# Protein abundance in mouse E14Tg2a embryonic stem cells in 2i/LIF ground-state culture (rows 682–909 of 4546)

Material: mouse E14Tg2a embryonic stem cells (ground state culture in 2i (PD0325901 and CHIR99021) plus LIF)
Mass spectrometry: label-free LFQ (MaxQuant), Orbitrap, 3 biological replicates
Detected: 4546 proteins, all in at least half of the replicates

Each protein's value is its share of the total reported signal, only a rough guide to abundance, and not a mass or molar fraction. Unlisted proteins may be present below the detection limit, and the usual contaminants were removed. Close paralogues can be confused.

Gpx4, Phospholipid hydroperoxide glutathione peroxidase GPX4 — 0.029%
Kif5b, Kinesin-1 heavy chain — 0.029%
Nqo1, NAD(P)H dehydrogenase [quinone] 1 — 0.029%
Ddx18, ATP-dependent RNA helicase DDX18 — 0.029%
Dld, Dihydrolipoyl dehydrogenase, mitochondrial — 0.029%
Mtrex, Exosome RNA helicase MTR4 — 0.029%
Lactb2, Endoribonuclease LACTB2 — 0.029%
Rbm25, RNA-binding protein 25 — 0.029%
Gemin5, Gem-associated protein 5 — 0.029%
Srsf3, Serine/arginine-rich splicing factor 3 — 0.029%
Otub1, Ubiquitin thioesterase OTUB1 — 0.029%
Bclaf1, Bcl-2-associated transcription factor 1 — 0.029%
Pum3, Pumilio homolog 3 — 0.029%
Ddt, D-dopachrome decarboxylase — 0.029%
Wdr43, WD repeat-containing protein 43 — 0.029%
Top1, DNA topoisomerase 1 — 0.029%
Ckap5, Cytoskeleton-associated protein 5 — 0.029%
Bzw2, eIF5-mimic protein 1 — 0.029%
U2surp, U2 snRNP-associated SURP motif-containing protein — 0.029%
Sf3a3, Splicing factor 3A subunit 3 — 0.028%
Cox4i1, Cytochrome c oxidase subunit 4 isoform 1, mitochondrial — 0.028%
Tnpo3, Transportin-3 — 0.028%
Anxa4, Annexin A4 — 0.028%
Anxa7, Annexin A7 — 0.028%
Eif3k, Eukaryotic translation initiation factor 3 subunit K — 0.028%
Tomm70, Mitochondrial import receptor subunit TOM70 — 0.028%
Ctsd, Cathepsin D — 0.028%
Tcea1, Transcription elongation factor A protein 1 — 0.028%
Psmb7, Proteasome subunit beta type-7 — 0.028%
Pdhb, Pyruvate dehydrogenase E1 component subunit beta, mitochondrial — 0.028%
Pold1, DNA polymerase delta catalytic subunit — 0.028%
Gnpda1, Glucosamine-6-phosphate deaminase 1 — 0.028%
Copg1, Coatomer subunit gamma-1 — 0.028%
Ilf2, Interleukin enhancer-binding factor 2 — 0.028%
Pafah1b1, Platelet-activating factor acetylhydrolase IB subunit beta — 0.028%
Sin3a, Paired amphipathic helix protein Sin3a — 0.028%
Pitrm1, Presequence protease, mitochondrial — 0.028%
Diaph1, Protein diaphanous homolog 1 — 0.028%
Cttn, Src substrate cortactin — 0.028%
Uggt1, UDP-glucose:glycoprotein glucosyltransferase 1 — 0.028%
Mat2b, Methionine adenosyltransferase 2 subunit beta — 0.028%
H1-4, Histone H1.4 — 0.028%
Dek, Protein DEK — 0.027%
Pds5a, Sister chromatid cohesion protein PDS5 homolog A — 0.027%
Cbx5, Chromobox protein homolog 5 — 0.027%
Ppat, Amidophosphoribosyltransferase — 0.027%
Edc4, Enhancer of mRNA-decapping protein 4 — 0.027%
Anln, Anillin — 0.027%
Srp72, Signal recognition particle subunit SRP72 — 0.027%
Mtch2, Mitochondrial carrier homolog 2 — 0.027%
Vapa, Vesicle-associated membrane protein-associated protein A — 0.027%
Polr2a, DNA-directed RNA polymerase II subunit RPB1 — 0.027%
Nip7, 60S ribosome subunit biogenesis protein NIP7 homolog — 0.027%
Hmgcs1, Hydroxymethylglutaryl-CoA synthase, cytoplasmic — 0.027%
Psmd14, 26S proteasome non-ATPase regulatory subunit 14 — 0.027%
Sub1, Activated RNA polymerase II transcriptional coactivator p15 — 0.027%
Suclg1, Succinate--CoA ligase [ADP/GDP-forming] subunit alpha, mitochondrial — 0.027%
Acin1, Apoptotic chromatin condensation inducer in the nucleus — 0.027%
Mtco2, Cytochrome c oxidase subunit 2 — 0.027%
Pabpn1, Polyadenylate-binding protein 2 — 0.027%
Coro1c, Coronin-1C — 0.027%
Psme1, Proteasome activator complex subunit 1 — 0.026%
Grpel1, GrpE protein homolog 1, mitochondrial — 0.026%
Eif5, Eukaryotic translation initiation factor 5 — 0.026%
Ywhah, 14-3-3 protein eta — 0.026%
Ddx46, Probable ATP-dependent RNA helicase DDX46 — 0.026%
Septin7, Septin — 0.026%
Snrpa, U1 small nuclear ribonucleoprotein A — 0.026%
Ide, Insulin-degrading enzyme — 0.026%
Skp1, S-phase kinase-associated protein 1 — 0.026%
Naa50, N-alpha-acetyltransferase 50 — 0.026%
Pdcd6ip, Programmed cell death 6-interacting protein — 0.026%
Nsf, Vesicle-fusing ATPase — 0.026%
Cyc1, Cytochrome c1, heme protein, mitochondrial — 0.026%
Akr1a1, Aldo-keto reductase family 1 member A1 — 0.026%
Sf1, Splicing factor 1 — 0.026%
Tra2b, Transformer-2 protein homolog beta — 0.026%
Rac1/Rac2/Rac3, Ras-related C3 botulinum toxin substrate 1 — 0.026%
Csnk2b, Casein kinase II subunit beta — 0.026%
Amt, Aminomethyltransferase, mitochondrial — 0.025%
Bdh1, D-beta-hydroxybutyrate dehydrogenase, mitochondrial — 0.025%
Psmb2, Proteasome subunit beta type-2 — 0.025%
Spr, Sepiapterin reductase — 0.025%
Lmnb2, Lamin-B2 — 0.025%
Dnajc8, DnaJ homolog subfamily C member 8 — 0.025%
Prkaca, cAMP-dependent protein kinase catalytic subunit alpha — 0.025%
Psmb6, Proteasome subunit beta type-6 — 0.025%
Tmpo, Lamina-associated polypeptide 2, isoforms alpha/zeta — 0.025%
Uso1, General vesicular transport factor p115 — 0.025%
Rcc1, Regulator of chromosome condensation — 0.025%
Dnpep, Aspartyl aminopeptidase — 0.025%
Capza2, F-actin-capping protein subunit alpha-2 — 0.025%
Nufip2, FMR1-interacting protein NUFIP2 — 0.025%
Ctnnd1, Catenin delta-1 — 0.025%
Eed, Polycomb protein EED — 0.025%
Psmd4, 26S proteasome non-ATPase regulatory subunit 4 — 0.025%
Arpc1b, Actin-related protein 2/3 complex subunit 1B — 0.025%
Ebna1bp2, Probable rRNA-processing protein EBP2 — 0.024%
Hspa14, Heat shock 70 kDa protein 14 — 0.024%
Elob, Elongin-B — 0.024%
Vat1, Synaptic vesicle membrane protein VAT-1 homolog — 0.024%
Ddx42, ATP-dependent RNA helicase DDX42 — 0.024%
Myh10, Myosin-10 — 0.024%
Ftsj3, pre-rRNA 2'-O-ribose RNA methyltransferase FTSJ3 — 0.024%
Arpc2, Actin-related protein 2/3 complex subunit 2 — 0.024%
Gstm2, Glutathione S-transferase Mu 2 — 0.024%
Hnrnpul2, Heterogeneous nuclear ribonucleoprotein U-like protein 2 — 0.024%
Anxa6, Annexin A6 — 0.024%
Baz2a, Bromodomain adjacent to zinc finger domain protein 2A — 0.024%
Eif4h, Eukaryotic translation initiation factor 4H — 0.024%
Smyd5, Protein-lysine N-trimethyltransferase SMYD5 — 0.024%
Dynll1, Dynein light chain 1, cytoplasmic — 0.024%
Gpx1, Glutathione peroxidase 1 — 0.024%
Rab11b/Rab11a, Ras-related protein Rab-11B — 0.024%
Wdr5, WD repeat-containing protein 5 — 0.024%
Idh3b, Isocitrate dehydrogenase [NAD] subunit, mitochondrial — 0.024%
Usp14, Ubiquitin carboxyl-terminal hydrolase 14 — 0.023%
Eral1, GTPase Era, mitochondrial — 0.023%
Setdb1, Histone-lysine N-methyltransferase SETDB1 — 0.023%
Acat2, Acetyl-CoA acetyltransferase, cytosolic — 0.023%
Acot9/Acot10, Acyl-coenzyme A thioesterase 9, mitochondrial — 0.023%
Psme3, Proteasome activator complex subunit 3 — 0.023%
Lonp1, Lon protease homolog, mitochondrial — 0.023%
Aldh9a1, 4-trimethylaminobutyraldehyde dehydrogenase — 0.023%
Dut, Deoxyuridine 5'-triphosphate nucleotidohydrolase — 0.023%
Gldc, Glycine dehydrogenase (decarboxylating), mitochondrial — 0.023%
Nudt21, Cleavage and polyadenylation specificity factor subunit 5 — 0.023%
Eif4e, Eukaryotic translation initiation factor 4E — 0.023%
Rpa2, Replication protein A 32 kDa subunit — 0.023%
Tuba3a, Tubulin alpha-3 chain — 0.023%
Vps51, Vacuolar protein sorting-associated protein 51 homolog — 0.023%
Ctbp2, C-terminal-binding protein 2 — 0.023%
Impact, Protein IMPACT — 0.023%
Cstb, Cystatin-B — 0.023%
Ddx6, Probable ATP-dependent RNA helicase DDX6 — 0.023%
Epb41l2, Band 4.1-like protein 2 — 0.023%
Napa, Alpha-soluble NSF attachment protein — 0.023%
Ppil1, Peptidyl-prolyl cis-trans isomerase-like 1 — 0.023%
Gnb1, Guanine nucleotide-binding protein G(I)/G(S)/G(T) subunit beta-1 — 0.023%
Vps29, Vacuolar protein sorting-associated protein 29 — 0.023%
Hk1, Hexokinase-1 — 0.023%
Glod4, Glyoxalase domain-containing protein 4 — 0.023%
Pycr2, Pyrroline-5-carboxylate reductase 2 — 0.023%
Snrpa1, U2 small nuclear ribonucleoprotein A' — 0.023%
Slc25a1, Tricarboxylate transport protein, mitochondrial — 0.023%
Septin11, Septin-11 — 0.022%
Pak2, Serine/threonine-protein kinase PAK 2 — 0.022%
Cops4, COP9 signalosome complex subunit 4 — 0.022%
Psmb3, Proteasome subunit beta type-3 — 0.022%
Birc6, Dual E2 ubiquitin-conjugating enzyme/E3 ubiquitin-protein ligase BIRC6 — 0.022%
Cdc37, Hsp90 co-chaperone Cdc37 — 0.022%
Ubap2l, Ubiquitin-associated protein 2-like — 0.022%
Impa1, Inositol monophosphatase 1 — 0.022%
Bax, Apoptosis regulator BAX — 0.022%
Cyfip1, Cytoplasmic FMR1-interacting protein 1 — 0.022%
Trnt1, CCA tRNA nucleotidyltransferase 1, mitochondrial — 0.022%
Tsn, Translin — 0.022%
Magoh/Magohb, Protein mago nashi homolog — 0.022%
Rbm3, RNA-binding protein 3 — 0.022%
Eif1/Eif1b, Eukaryotic translation initiation factor 1 — 0.022%
Pfkl, ATP-dependent 6-phosphofructokinase, liver type — 0.022%
Ftl1, Ferritin light chain 1 — 0.022%
Rbm28, RNA-binding protein 28 — 0.022%
Npm3, Nucleoplasmin-3 — 0.022%
Prpf6, Pre-mRNA-processing factor 6 — 0.022%
Larp1, La-related protein 1 — 0.022%
Pnn, Pinin — 0.021%
Stt3a, Dolichyl-diphosphooligosaccharide--protein glycosyltransferase subunit STT3A — 0.021%
Wdr36, WD repeat domain 36 — 0.021%
Tbl3, Transducin beta-like protein 3 — 0.021%
Tomm34, Mitochondrial import receptor subunit TOM34 — 0.021%
Uba6, Ubiquitin-like modifier-activating enzyme 6 — 0.021%
Gcat, 2-amino-3-ketobutyrate coenzyme A ligase, mitochondrial — 0.021%
Ddx23, Probable ATP-dependent RNA helicase DDX23 — 0.021%
Sucla2, Succinate--CoA ligase [ADP-forming] subunit beta, mitochondrial — 0.021%
Bcap31, B-cell receptor-associated protein 31 — 0.021%
Stoml2, Stomatin-like protein 2, mitochondrial — 0.021%
Mrto4, mRNA turnover protein 4 homolog — 0.021%
Myef2, Myelin expression factor 2 — 0.021%
Actr2, Actin-related protein 2 — 0.021%
Sbds, Ribosome maturation protein SBDS — 0.021%
Nup160, Nuclear pore complex protein Nup160 — 0.021%
Snrpe, Small nuclear ribonucleoprotein E — 0.021%
Ubxn1, UBX domain-containing protein 1 — 0.021%
RTRAF, RNA transcription, translation and transport factor protein — 0.021%
Myl6, Myosin light polypeptide 6 — 0.021%
Map2k1, Dual specificity mitogen-activated protein kinase kinase 1 — 0.021%
Xpo5, Exportin-5 — 0.021%
Dis3, Exosome complex exonuclease RRP44 — 0.021%
Plrg1, Pleiotropic regulator 1 — 0.021%
Dlat, Dihydrolipoyllysine-residue acetyltransferase component of pyruvate dehydrogenase complex, mitochondrial — 0.021%
Ube2i, SUMO-conjugating enzyme UBC9 — 0.021%
Plec, Plectin — 0.021%
Trim25, E3 ubiquitin/ISG15 ligase TRIM25 — 0.021%
Pin1, Peptidyl-prolyl cis-trans isomerase NIMA-interacting 1 — 0.021%
Mad2l1, Mitotic spindle assembly checkpoint protein MAD2A — 0.021%
Cdv3, Protein CDV3 — 0.021%
Sfn, 14-3-3 protein sigma — 0.021%
Ewsr1, RNA-binding protein EWS — 0.02%
Thumpd1, THUMP domain-containing protein 1 — 0.02%
Nup214, Nuclear pore complex protein Nup214 — 0.02%
Hsd17b10, 3-hydroxyacyl-CoA dehydrogenase type-2 — 0.02%
Tuba4a, Tubulin alpha-4A chain — 0.02%
Brix1, Ribosome biogenesis protein BRX1 homolog — 0.02%
Ints7, Integrator complex subunit 7 — 0.02%
Ppm1g, Protein phosphatase 1G — 0.02%
Celf1, CUGBP Elav-like family member 1 — 0.02%
Ppp2r2a, Serine/threonine-protein phosphatase 2A 55 kDa regulatory subunit B alpha isoform — 0.02%
Eif3j2/Eif3j1, Eukaryotic translation initiation factor 3 subunit J-B — 0.02%
Ybx3, Y-box-binding protein 3 — 0.02%
Ppp1r7, Protein phosphatase 1 regulatory subunit 7 — 0.02%
Snrnp40, U5 small nuclear ribonucleoprotein 40 kDa protein — 0.02%
Bop1, Ribosome biogenesis protein BOP1 — 0.02%
Ddx19a, ATP-dependent RNA helicase DDX19A — 0.02%
Dazap1, DAZ-associated protein 1 — 0.02%
Wdr3, WD repeat-containing protein 3 — 0.02%
Suz12, Polycomb protein Suz12 — 0.02%
Acaca, Acetyl-CoA carboxylase 1 — 0.02%
Atp6v1e1, V-type proton ATPase subunit E 1 — 0.02%
Agk, Acylglycerol kinase, mitochondrial — 0.02%
Pgls, 6-phosphogluconolactonase — 0.02%
Cdk2, Cyclin-dependent kinase 2 — 0.02%
Fen1, Flap endonuclease 1 — 0.02%
Drg1, Developmentally-regulated GTP-binding protein 1 — 0.02%
Tpd52l2, Tumor protein D54 — 0.02%
Acads, Short-chain specific acyl-CoA dehydrogenase, mitochondrial — 0.02%
Prpf4, U4/U6 small nuclear ribonucleoprotein Prp4 — 0.02%
Rnf213, E3 ubiquitin-protein ligase RNF213 — 0.02%